VAMP7 – Vesicle associated membrane protein 7 in Canis lupus

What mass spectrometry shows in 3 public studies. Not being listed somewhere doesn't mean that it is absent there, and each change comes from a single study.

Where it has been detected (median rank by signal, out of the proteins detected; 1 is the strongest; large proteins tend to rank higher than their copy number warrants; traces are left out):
endothelial colony-forming cells  rank 3100 of 7200 (1 study)

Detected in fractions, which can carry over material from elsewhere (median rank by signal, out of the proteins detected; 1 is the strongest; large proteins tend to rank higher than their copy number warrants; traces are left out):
dog uterine stromal cells, extracellular vesicles  rank 300 of 2200 (1 study)

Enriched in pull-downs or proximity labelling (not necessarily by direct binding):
claudin 15 pull-down vs GFP alone [anti-GFP pull-downs from MDCK-C7 cells expressing tagged human claudins or GFP]: quantified only in Claudin 15 (n=4)